== Mus musculus Phospholipid-transporting ATPase ID (Atp8b2) ==

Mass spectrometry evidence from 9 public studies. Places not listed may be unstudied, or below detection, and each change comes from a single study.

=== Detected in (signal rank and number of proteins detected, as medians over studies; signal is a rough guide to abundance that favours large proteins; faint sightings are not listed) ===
J774A.1 cells (Mus musculus with Mycobacterium smegmatis) [#280 of 430 (1 study)]
cortical GFP-negative cells [#2200 of 3900 (2 studies, 1600 to 2800)]
cytotoxic T cells [#3700 of 6600 (1 study)]
MIN6 cells [#5400 of 8300 (1 study)]
embryonic fibroblasts [#5700 of 8800 (1 study)]

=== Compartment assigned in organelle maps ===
plasma membrane [E14TG2a cells]

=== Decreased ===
splenic follicular B cells from mice, sorted and activated in culture with anti-IgM and IL-4 for 24 h; Myc knockout vs control: 8.3× (n=3)

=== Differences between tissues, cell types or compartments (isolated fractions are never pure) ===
Mus musculus T-cell blasts; TIS vs parental cell lysate: quantified only in CD4 TIS (n=3)
Mus musculus T-cell blasts; exosomes vs parental cell lysate: quantified only in CD4 exosomes (n=3)
Mus musculus T-cell blasts; TIS vs parental cell lysate: 56× higher (n=3)